**NPL4 homolog, ubiquitin recognition factor (nploc4) in Danio rerio [Q7ZVI8]**

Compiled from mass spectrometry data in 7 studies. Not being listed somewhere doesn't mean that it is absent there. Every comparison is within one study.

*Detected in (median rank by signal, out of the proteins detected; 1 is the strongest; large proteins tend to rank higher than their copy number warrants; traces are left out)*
sperm; no. 400 of 4700 (1 study)
embryo; no. 1300 of 3800 (1 study)
atrium; no. 1800 of 5300 (1 study)
ventricle; no. 1800 of 5000 (1 study)
PAC2 cells; no. 2200 of 6400 (1 study)
eye; no. 1500 of 2700 (1 study)
larval trunk; no. 2600 of 5700 (1 study)

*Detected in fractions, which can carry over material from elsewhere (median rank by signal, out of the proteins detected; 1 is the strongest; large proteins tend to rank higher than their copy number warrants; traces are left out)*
lens, cortex; no. 420 of 1600 (1 study)